**Pseudomonas putida Alkyl hydroperoxide reductase subunit F (ahpF)**

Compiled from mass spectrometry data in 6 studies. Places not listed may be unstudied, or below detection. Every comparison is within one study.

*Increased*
engineered Pseudomonas putida KT2440 strain 2162 cells | gacA deletion vs parent strain | 1.6x (n=4)
engineered Pseudomonas putida KT2440 strain grown in M9 minimal medium | L-malate added to D-alanine vs D-alanine alone | 4.1x (n=3)
Pseudomonas putida KT2440 cells | 50 uM PQQ vs DMSO, start-phase culture | 1.7x (n=4)

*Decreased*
cells of engineered Pseudomonas putida KT2440 strains | evolved strain LSM1 vs parental strain JE3692, both in glucose minimal medium | quantified only in Parental glucose (n=4)
Pseudomonas putida KT2440 cells in early exponential growth | crcB deletion vs wild type, both without NaF | 1.8x (n=3)
rhamnolipid-producing Pseudomonas putida JAG1 (KT2440 derivative) cells grown in M9 mineral medium | acetate vs glucose as sole carbon source | 1.6x (n=5)